**Protein content of newborn wild-type mouse forepaws (rows 1–495 of 3468)**

Whole forepaws were taken from newborn wild-type mice and homogenized for label-free proteomics. A whole paw contains skin, connective tissue, tendon, muscle, cartilage and developing bone. These animals were controls for a mouse model of recessive dystrophic epidermolysis bullosa, in which reduced collagen VII causes skin blistering and progressive scarring of the paws.

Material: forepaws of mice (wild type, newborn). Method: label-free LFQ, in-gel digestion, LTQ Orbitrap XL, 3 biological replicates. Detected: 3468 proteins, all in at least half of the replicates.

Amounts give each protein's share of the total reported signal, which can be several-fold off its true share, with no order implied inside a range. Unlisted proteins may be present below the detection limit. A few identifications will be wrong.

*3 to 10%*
Hba Hemoglobin subunit alpha
Krt1 Keratin, type II cytoskeletal 1
Krt10 Keratin, type I cytoskeletal 10

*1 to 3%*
Actg1 Actin, cytoplasmic 2
Alb Albumin
Col6a3 Collagen alpha-3(VI) chain
H2ax Histone H2AX
Hbb-b1
Hist2h2aa1/H2ac20 Histone H2A type 2-A
Krt5 Keratin, type II cytoskeletal 5
Myh8 Myosin-8
Vim Vimentin

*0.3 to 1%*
Acta1 Actin, alpha skeletal muscle
Ahnak AHNAK nucleoprotein
Anxa2 Annexin A2
Anxa5 Annexin A5
Asprv1 Retroviral-like aspartic protease 1
Atp5f1a ATP synthase F(1) complex subunit alpha, mitochondrial
Atp5f1b ATP synthase F(1) complex catalytic subunit beta, mitochondrial
Cfl1 Cofilin-1
Cltc Clathrin heavy chain 1
Col12a1 Collagen alpha-1(XII) chain
Col14a1 Collagen alpha-1(XIV) chain
Col1a1 Collagen alpha-1(I) chain
Col1a2 Collagen alpha-2(I) chain
Col6a1 Collagen alpha-1(VI) chain
Col6a2 Collagen alpha-2(VI) chain
Dsp Desmoplakin
Eef1a1 Elongation factor 1-alpha 1
Eef2 Elongation factor 2
Eno1 Alpha-enolase
Eppk1 Epiplakin
Flg Filaggrin
Fn1 Fibronectin
Gapdh Glyceraldehyde-3-phosphate dehydrogenase
Gm20425
H2bc4/H2bc9/H2bc18/… Histone H2B type 1-C/E/G
H3-3a/H3-5 Histone H3.3
H3c2 Histone H3.2
H4c1 Histone H4
Hist1h2af/H2ac12/H2ac25/… Histone H2A type 1-F
Hsp90ab1 Heat shock protein HSP 90-beta
Hsp90b1 Endoplasmin
Hspa8 Heat shock cognate 71 kDa protein
Krt14 Keratin, type I cytoskeletal 14
Ldha L-lactate dehydrogenase A chain
Lmna Prelamin-A/C
Myh3 Myosin-3
Myh9 Myosin-9
P4hb Protein disulfide-isomerase
Pdia3 Protein disulfide-isomerase A3
Pkm Pyruvate kinase PKM
Plec Plectin
Postn Periostin
Ppia Peptidyl-prolyl cis-trans isomerase A
Serpinh1 Serpin H1
Ttn Titin
Tuba1a/Tuba3a Tubulin alpha-1A chain
Tubb4b Tubulin beta-4B chain

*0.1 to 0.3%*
Aco2 Aconitate hydratase, mitochondrial
Actbl2 Beta-actin-like protein 2
Actn2 Alpha-actinin-2
Actn4 Alpha-actinin-4
Afp Alpha-fetoprotein
Ahsg Alpha-2-HS-glycoprotein
Aldoa Fructose-bisphosphate aldolase A
Anxa1 Annexin A1
Anxa6 Annexin
Apoa1 Apolipoprotein A-I
Arf1/Arf3 ADP-ribosylation factor 1
Aspn Asporin
Bgn Biglycan
Blmh Bleomycin hydrolase
Ca3 Carbonic anhydrase 3
Calm1 Calmodulin
Calm4 Calmodulin-4
Ckap4 Cytoskeleton-associated protein 4
Ckm Creatine kinase M-type
Cma1 Chymase
Dcn Decorin
Des Desmin
Dpysl2 Dihydropyrimidinase-related protein 2
Dst Dystonin
Dync1h1 Cytoplasmic dynein 1 heavy chain 1
Eif4a1 Eukaryotic initiation factor 4A-I
Fkbp1a Peptidyl-prolyl cis-trans isomerase FKBP1A
Flg2
Flna Filamin-A
Flnb Filamin-B
Flnc Filamin-C
Fmod Fibromodulin
Gdi2 Rab GDP dissociation inhibitor beta
Gpi Glucose-6-phosphate isomerase
Gsn Gelsolin
H1-2 Histone H1.2
H2az2/H2az1 Histone H2A.V
Hadha Trifunctional enzyme subunit alpha, mitochondrial
Hnrnpa2b1 Heterogeneous nuclear ribonucleoproteins A2/B1
Hnrnpk Heterogeneous nuclear ribonucleoprotein K
Hnrnpu Heterogeneous nuclear ribonucleoprotein U
Hrnr Hornerin
Hspa5 Endoplasmic reticulum chaperone BiP
Hspb1 Heat shock protein beta-1
Hspd1 60 kDa heat shock protein, mitochondrial
Hspg2 Basement membrane-specific heparan sulfate proteoglycan core protein
Iqgap1 Ras GTPase-activating-like protein IQGAP1
Jup Junction plakoglobin
Krt15 Keratin, type I cytoskeletal 15
Krt17 Keratin, type I cytoskeletal 17
Krt33b Keratin, type I cuticular Ha3-II
Krt77 Keratin, type II cytoskeletal 1b
Krt86 Keratin, type II cuticular Hb6
Lgals1 Galectin-1
Lgals7 Galectin
Lmnb1 Lamin-B1
Lum Lumican
Matn1 Matrilin-1
Mdh2 Malate dehydrogenase, mitochondrial
Myh7 Myosin-7
Myl1 Myosin light chain 1/3, skeletal muscle isoform
Myl11 Myosin regulatory light chain 11
Ncl Nucleolin
Ogn Mimecan
Pdia6 Protein disulfide-isomerase A6
Pfn1 Profilin-1
Pgam1 Phosphoglycerate mutase 1
Pgk1 Phosphoglycerate kinase 1
Pkp1 Plakophilin-1
Ppib Peptidyl-prolyl cis-trans isomerase B
Prdx1 Peroxiredoxin-1
Prdx2 Peroxiredoxin-2
Ptbp1 Polypyrimidine tract-binding protein 1
Ran GTP-binding nuclear protein Ran
Rpl4 Large ribosomal subunit protein uL4
Rpl7 Large ribosomal subunit protein uL30
Rplp1 Large ribosomal subunit protein P1
Rplp2 Large ribosomal subunit protein P2
Rps17 Small ribosomal subunit protein eS17
Rps27a/Ubb/Ubc Ubiquitin-ribosomal protein eS31 fusion protein
Rps3 Small ribosomal subunit protein uS3
Rps4x Small ribosomal subunit protein eS4
Rps7 Small ribosomal subunit protein eS7
Rps9 Small ribosomal subunit protein uS4
Rpsa Small ribosomal subunit protein uS2
Serpinb12 Serpin B12
Sfn 14-3-3 protein sigma
Slc25a4 ADP/ATP translocase 1
Sptan1 Spectrin alpha chain, non-erythrocytic 1
Sptbn1 Spectrin beta chain, non-erythrocytic 1
Tagln2 Transgelin-2
Tkt Transketolase
Tln1 Talin-1
Tnc Tenascin
Tnxb Tenascin X
Tpi1 Triosephosphate isomerase
Tpm2 Tropomyosin beta chain
Tubb5 Tubulin beta-5 chain
Uba1 Ubiquitin-like modifier-activating enzyme 1
Vcp Transitional endoplasmic reticulum ATPase
Ywhae 14-3-3 protein epsilon
Ywhaz 14-3-3 protein zeta/delta

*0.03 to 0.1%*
Acaa2 3-ketoacyl-CoA thiolase, mitochondrial
Acan Aggrecan core protein
Acat1 Acetyl-CoA acetyltransferase, mitochondrial
Acly ATP-citrate synthase
Aco1 Cytoplasmic aconitate hydratase
Actn1 Alpha-actinin-1
Actr3 Actin-related protein 3
Ahcy Adenosylhomocysteinase
Ahnak2
Ak1 Adenylate kinase isoenzyme 1
Akr1a1 Aldo-keto reductase family 1 member A1
Aldh2 Aldehyde dehydrogenase, mitochondrial
Anpep Aminopeptidase N
Aox4 Aldehyde oxidase 4
Ap2a2 AP-2 complex subunit alpha-2
Ap2b1 AP-2 complex subunit beta
Apoa4 Apolipoprotein A-IV
Arcn1 Coatomer subunit delta
Arf4 ADP-ribosylation factor 4
Arhgdia Rho GDP-dissociation inhibitor 1
Arhgdib Rho GDP-dissociation inhibitor 2
Atp1a1 Sodium/potassium-transporting ATPase subunit alpha-1
Atp2a1 Sarcoplasmic/endoplasmic reticulum calcium ATPase 1
Atp5f1c ATP synthase F(1) complex subunit gamma, mitochondrial
Atp5pb ATP synthase peripheral stalk subunit b, mitochondrial
Atp5pd ATP synthase peripheral stalk subunit d, mitochondrial
Atp5po ATP synthase peripheral stalk subunit OSCP, mitochondrial
Atp6v1a V-type proton ATPase catalytic subunit A
Banf1 Barrier-to-autointegration factor
Btf3 Transcription factor BTF3
Ca2 Carbonic anhydrase 2
Calr Calreticulin
Calu Calumenin
Cand1 Cullin-associated NEDD8-dissociated protein 1
Canx Calnexin
Cap1 Adenylyl cyclase-associated protein 1
Capn1 Calpain-1 catalytic subunit
Capzb F-actin-capping protein subunit beta
Casp14 Caspase-14
Cat Catalase
Cav1 Caveolin-1
Cavin1 Caveolae-associated protein 1
Cct2 T-complex protein 1 subunit beta
Cct3 T-complex protein 1 subunit gamma
Cct4 T-complex protein 1 subunit delta
Cct5 T-complex protein 1 subunit epsilon
Cct6a T-complex protein 1 subunit zeta
Cct7 T-complex protein 1 subunit eta
Cct8 T-complex protein 1 subunit theta
Cdc42 Cell division control protein 42 homolog
Chad Chondroadherin
Chadl Chondroadherin-like protein
Ckb Creatine kinase B-type
Clic1 Chloride intracellular channel protein 1
Cmpk1 UMP-CMP kinase
Col11a2 Collagen alpha-2(XI) chain
Col2a1 Collagen alpha-1(II) chain
Comp Cartilage oligomeric matrix protein
Copa Coatomer subunit alpha
Copb1 Coatomer subunit beta
Copb2 Coatomer subunit beta'
Copg1 Coatomer subunit gamma-1
Cox6a1 Cytochrome c oxidase subunit 6A1, mitochondrial
Cpa3 Mast cell carboxypeptidase A
Cs Citrate synthase, mitochondrial
Cse1l Exportin-2
Cstdc5 Cystatin domain containing 5
Ctnna1 Catenin alpha-1
Ctsd Cathepsin D
Cyb5r3 NADH-cytochrome b5 reductase 3
Ddost Dolichyl-diphosphooligosaccharide--protein glycosyltransferase 48 kDa subunit
Ddx1 ATP-dependent RNA helicase DDX1
Ddx39b Spliceosome RNA helicase Ddx39b
Ddx3x/D1Pas1 ATP-dependent RNA helicase DDX3X
Ddx5 Probable ATP-dependent RNA helicase DDX5
Dhx9 ATP-dependent RNA helicase A
Dmkn Dermokine
Dpp3 Dipeptidyl peptidase 3
Dpysl3 Dihydropyrimidinase-related protein 3
Dsc1 Desmocollin-1
Dsg1b Desmoglein-1-beta
Dstn Destrin
Eef1b Elongation factor 1-beta
Eef1d Elongation factor 1-delta
Eef1g Elongation factor 1-gamma
Ehd1 EH domain-containing protein 1
Ehd2 EH domain-containing protein 2
Eif3a Eukaryotic translation initiation factor 3 subunit A
Eif4h Eukaryotic translation initiation factor 4H
Eif5a Eukaryotic translation initiation factor 5A-1
Eno3 Beta-enolase
Esyt1 Extended synaptotagmin-1
Etfa Electron transfer flavoprotein subunit alpha, mitochondrial
Ezr Ezrin
F13a1 Coagulation factor XIII A chain
Fabp5 Fatty acid-binding protein 5
Fasn Fatty acid synthase
Fbn1 Fibrillin-1
Fbn2 Fibrillin-2
Fga Fibrinogen alpha chain
Fgb Fibrinogen beta chain
Fgg Fibrinogen gamma chain
Fscn1 Fascin
Ftl1 Ferritin light chain 1
Fus RNA-binding protein FUS
Ganab Neutral alpha-glucosidase AB
Gars1 Glycine--tRNA ligase
Glo1 Lactoylglutathione lyase
Glud1 Glutamate dehydrogenase 1, mitochondrial
Got2 Aspartate aminotransferase, mitochondrial
Gsdma Gasdermin-A
Gstm1 Glutathione S-transferase Mu 1
Gsto1 Glutathione S-transferase omega-1
Gstp1 Glutathione S-transferase P 1
H1-1 Histone H1.1
H1-3 Histone H1.3
H1-4 Histone H1.4
H1-5 Histone H1.5
Hadh Hydroxyacyl-coenzyme A dehydrogenase, mitochondrial
Hadhb Trifunctional enzyme subunit beta, mitochondrial
Hal Histidine ammonia-lyase
Hapln1 Hyaluronan and proteoglycan link protein 1
Hdlbp Vigilin
Hmgb1 High mobility group protein B1
Hmgb2 High mobility group protein B2
Hnrnpa1 Heterogeneous nuclear ribonucleoprotein A1
Hnrnpa3 Heterogeneous nuclear ribonucleoprotein A3
Hnrnpab Heterogeneous nuclear ribonucleoprotein A/B
Hnrnpc Heterogeneous nuclear ribonucleoproteins C1/C2
Hnrnpd Heterogeneous nuclear ribonucleoprotein D0
Hnrnpf Heterogeneous nuclear ribonucleoprotein F
Hnrnpl Heterogeneous nuclear ribonucleoprotein L
Hnrnpm Heterogeneous nuclear ribonucleoprotein M
Hp1bp3 Heterochromatin protein 1-binding protein 3
Hsd17b10 3-hydroxyacyl-CoA dehydrogenase type-2
Hsp90aa1 Heat shock protein HSP 90-alpha
Hspa1a/Hspa1b Heat shock 70 kDa protein 1A
Hspa4 Heat shock 70 kDa protein 4
Hspa9 Stress-70 protein, mitochondrial
Hyou1 Hypoxia up-regulated protein 1
Ide Insulin-degrading enzyme
Idh1 Isocitrate dehydrogenase [NADP] cytoplasmic
Idh2 Isocitrate dehydrogenase [NADP], mitochondrial
Ipo5 Importin-5
Kera Keratocan
Khsrp Far upstream element-binding protein 2
Kpnb1 Importin subunit beta-1
Krt16 Keratin, type I cytoskeletal 16
Krt2 Keratin, type II cytoskeletal 2 epidermal
Krt33a Keratin, type I cuticular Ha3-I
Krt36 Keratin, type I cuticular Ha6
Krt6b Keratin, type II cytoskeletal 6B
Krt78 Keratin 78
Krt79 Keratin, type II cytoskeletal 79
Krt84 Keratin, type II cuticular Hb4
Krtap13 Keratin-associated protein
Krtdap Keratinocyte differentiation-associated protein
Ldb3 LIM domain-binding protein 3
Lgals3 Galectin-3
Lrrc59 Leucine-rich repeat-containing protein 59
Macroh2a1 Core histone macro-H2A.1
Map4 Microtubule-associated protein 4
Matn3 Matrilin-3
Matn4 Matrilin-4
Matr3 Matrin-3
Mcpt4 Mast cell protease 4
Mdh1 Malate dehydrogenase, cytoplasmic
Mif Macrophage migration inhibitory factor
Msn Moesin
Mtco2 Cytochrome c oxidase subunit 2
Mybbp1a Myb-binding protein 1A
Mybpc1 Myosin-binding protein C, slow-type
Myh1 Myosin-1
Myh10 Myosin-10
Myl6 Myosin light polypeptide 6
Myl6b Myosin light chain 6B
Myo1c Unconventional myosin-Ic
Naca Nascent polypeptide-associated complex subunit alpha, muscle-specific form
Nap1l1 Nucleosome assembly protein 1-like 1
Ndufs1 NADH-ubiquinone oxidoreductase 75 kDa subunit, mitochondrial
Neb Nebulin
Nedd4 E3 ubiquitin-protein ligase NEDD4
Niban2 Protein Niban 2
Nid1 Nidogen-1
Nme2 Nucleoside diphosphate kinase B
Nono Non-POU domain-containing octamer-binding protein
Npepps Puromycin-sensitive aminopeptidase
Npl N-acetylneuraminate lyase
Npm1 Nucleophosmin
P4ha1 Prolyl 4-hydroxylase subunit alpha-1
P4ha2 Prolyl 4-hydroxylase subunit alpha-2
Pa2g4 Proliferation-associated protein 2G4
Pabpc1 Polyadenylate-binding protein 1
Park7 Parkinson disease protein 7 homolog
Pcbp1 Poly(rC)-binding protein 1
Pdcd6ip Programmed cell death 6-interacting protein
Pdia4 Protein disulfide-isomerase A4
Pebp1 Phosphatidylethanolamine-binding protein 1
Pgam2 Phosphoglycerate mutase 2
Pgd 6-phosphogluconate dehydrogenase, decarboxylating
Pgls 6-phosphogluconolactonase
Pgm1 Phosphoglucomutase-1
Phb1 Prohibitin 1
Phb2 Prohibitin-2
Plod2 Procollagen-lysine,2-oxoglutarate 5-dioxygenase 2
Plod3 Multifunctional procollagen lysine hydroxylase and glycosyltransferase LH3
Pls3 Plastin-3
Ppic Peptidyl-prolyl cis-trans isomerase C
Ppl Periplakin
Ppm1g Protein phosphatase 1G
Ppp2r1a Serine/threonine-protein phosphatase 2A 65 kDa regulatory subunit A alpha isoform
Prdx4 Peroxiredoxin-4
Prdx5 Peroxiredoxin-5, mitochondrial
Prdx6 Peroxiredoxin-6
Prelp Prolargin
Prpf8 Pre-mRNA-processing-splicing factor 8
Psma2 Proteasome subunit alpha type-2
Psma5 Proteasome subunit alpha type-5
Psma7 Proteasome subunit alpha type-7
Psmb1 Proteasome subunit beta type-1
Psmd11 26S proteasome non-ATPase regulatory subunit 11
Psmd2 26S proteasome non-ATPase regulatory subunit 2
Pygm Glycogen phosphorylase, muscle form
Qars1 Glutamine--tRNA ligase
Rab11b Ras-related protein Rab-11B
Rab1a Ras-related protein Rab-1A
Rab7a Ras-related protein Rab-7a
Rack1 Small ribosomal subunit protein RACK1
Rap1a Ras-related protein Rap-1A
Rbm3 RNA-binding protein 3
Rcn3 Reticulocalbin-3
Rnh1 Ribonuclease inhibitor
Rpl10/Rpl10l Large ribosomal subunit protein uL16
Rpl10a Large ribosomal subunit protein uL1
Rpl11 Large ribosomal subunit protein uL5
Rpl12 Large ribosomal subunit protein uL11
Rpl13 Large ribosomal subunit protein eL13
Rpl13a Large ribosomal subunit protein uL13
Rpl14 Large ribosomal subunit protein eL14
Rpl15 Large ribosomal subunit protein eL15
Rpl17 Large ribosomal subunit protein uL22
Rpl18 Large ribosomal subunit protein eL18
Rpl18a Large ribosomal subunit protein eL20
Rpl19 Large ribosomal subunit protein eL19
Rpl21 Large ribosomal subunit protein eL21
Rpl22l1 Ribosomal protein eL22-like 1
Rpl23 Large ribosomal subunit protein uL14
Rpl23a Large ribosomal subunit protein uL23
Rpl24 Large ribosomal subunit protein eL24
Rpl27 Large ribosomal subunit protein eL27
Rpl27a Large ribosomal subunit protein uL15
Rpl3 Large ribosomal subunit protein uL3
Rpl31 Large ribosomal subunit protein eL31
Rpl5 Large ribosomal subunit protein uL18
Rpl6 Large ribosomal subunit protein eL6
Rpl7a Large ribosomal subunit protein eL8
Rpl8 Large ribosomal subunit protein uL2
Rpl9 Large ribosomal subunit protein uL6
Rplp0 Large ribosomal subunit protein uL10
Rpn1 Dolichyl-diphosphooligosaccharide--protein glycosyltransferase subunit 1
Rpn2 Dolichyl-diphosphooligosaccharide--protein glycosyltransferase subunit 2
Rps11 Small ribosomal subunit protein uS17
Rps12 Small ribosomal subunit protein eS12
Rps13 Small ribosomal subunit protein uS15
Rps14 Small ribosomal subunit protein uS11
Rps15 Small ribosomal subunit protein uS19
Rps15a Small ribosomal subunit protein uS8
Rps16 Small ribosomal subunit protein uS9
Rps18 Small ribosomal subunit protein uS13
Rps19 Small ribosomal subunit protein eS19
Rps2 Small ribosomal subunit protein uS5
Rps24 Small ribosomal subunit protein eS24
Rps25 Small ribosomal subunit protein eS25
Rps26 Small ribosomal subunit protein eS26
Rps3a Small ribosomal subunit protein eS1
Rps5 Small ribosomal subunit protein uS7
Rps6 Small ribosomal subunit protein eS6
Rps8 Small ribosomal subunit protein eS8
Rrbp1 Ribosome-binding protein 1
Rsu1 Ras suppressor protein 1
S100a11 Protein S100-A11
S100a4 Protein S100-A4
S100a6 Protein S100-A6
Sbsn Suprabasin
Sdha Succinate dehydrogenase [ubiquinone] flavoprotein subunit, mitochondrial
Sec23a Protein transport protein Sec23A
Sec31a Protein transport protein Sec31A
Septin2 Septin-2
Serpina1b Alpha-1-antitrypsin 1-2
Serpinb1a Leukocyte elastase inhibitor A
Serpinb3a Serine (or cysteine) peptidase inhibitor, clade B (ovalbumin), member 3A
Serpinb5 Serpin B5
Serpinf1 Pigment epithelium-derived factor
Set Protein SET
Sfpq Splicing factor, proline- and glutamine-rich
Slc25a3 Solute carrier family 25 member 3
Slc25a5 ADP/ATP translocase 2
Snd1 Staphylococcal nuclease domain-containing protein 1
Snrnp200 U5 small nuclear ribonucleoprotein 200 kDa helicase
Snrpd1 Small nuclear ribonucleoprotein Sm D1
Srl Sarcalumenin
Stfa3 Stefin-3
Stip1 Stress-induced-phosphoprotein 1
Syncrip Heterogeneous nuclear ribonucleoprotein Q
Tardbp TAR DNA-binding protein 43
Tcp1 T-complex protein 1 subunit alpha
Tgfbi Transforming growth factor-beta-induced protein ig-h3
Tgm3 Protein-glutamine gamma-glutamyltransferase E
Thop1 Thimet oligopeptidase
Tmpo Lamina-associated polypeptide 2, isoforms alpha/zeta
Tnnt3 Troponin T, fast skeletal muscle
Tpm3 Tropomyosin 3, gamma
Tpm4 Tropomyosin alpha-4 chain
Tppp3 Tubulin polymerization-promoting protein family member 3
Tpt1 Translationally-controlled tumor protein
Trim28 Transcription intermediary factor 1-beta
Ttr Transthyretin
Tuba1c Tubulin alpha-1C chain
Tuba4a Tubulin alpha-4A chain
Txndc5 Thioredoxin domain-containing protein 5
Ugdh UDP-glucose 6-dehydrogenase
Uqcrc2 Cytochrome b-c1 complex subunit 2, mitochondrial
Usp5 Ubiquitin carboxyl-terminal hydrolase 5
Utp14a U3 small nucleolar RNA-associated protein 14 homolog A
Vars1 Valine--tRNA ligase
Vat1 Synaptic vesicle membrane protein VAT-1 homolog
Vcl Vinculin
Vdac1 Non-selective voltage-gated ion channel VDAC1
Vps35 Vacuolar protein sorting-associated protein 35
Wdr1 WD repeat-containing protein 1
Ywhab 14-3-3 protein beta/alpha
Ywhag 14-3-3 protein gamma
Ywhah 14-3-3 protein eta
Ywhaq 14-3-3 protein theta

Epidermal keratins 10 and 1 are the most abundant proteins, with keratins 5 and 14 also high, alongside a strong blood signal from hemoglobin and albumin. Connective-tissue matrix is prominent: periostin and collagens VI, XII, XIV and I rank among the top, together with the collagen chaperone serpin H1. Skeletal muscle contributes myosins and titin.